Dram2 (DNA damage-regulated autophagy modulator protein 2), Rattus norvegicus

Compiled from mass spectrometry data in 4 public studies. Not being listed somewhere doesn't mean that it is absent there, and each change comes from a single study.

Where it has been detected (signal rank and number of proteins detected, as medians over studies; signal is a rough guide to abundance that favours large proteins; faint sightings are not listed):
• NR8383 cells [#2100 of 6000 (1 study)]
• kidney tubules [#3200 of 5900 (1 study)]
• kidney [#3700 of 7600 (2 studies, 3500 to 3900)]